Title: Bos taurus DKK3 (DKK3 protein)

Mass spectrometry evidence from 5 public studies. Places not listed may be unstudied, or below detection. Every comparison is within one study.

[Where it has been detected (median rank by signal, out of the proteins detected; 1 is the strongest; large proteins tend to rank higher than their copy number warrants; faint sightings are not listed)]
* vitreous humor: #15 of 1200 (1 study)
* 4-6 cell embryo: #1000 of 1600 (1 study)
* arcuate nucleus: #1800 of 4300 (1 study)
* testis: #2500 of 4400 (1 study)

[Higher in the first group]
* TNFα/IL-6/sIL-6R cytokines vs untreated — culture medium of knee articular cartilage explants from 1-2-week-old calves — quantified only in cytokines (n=3)
* injury plus cytokines vs untreated — culture medium of knee articular cartilage explants from 1-2-week-old calves — quantified only in injury + cytokines (n=3)
* dexamethasone vs none, both with cytokines — culture medium of knee articular cartilage explants from 1-2-week-old calves — 8-fold (n=3)
* dexamethasone vs none, both with injury plus cytokines — culture medium of knee articular cartilage explants from 1-2-week-old calves — 6-fold (n=3)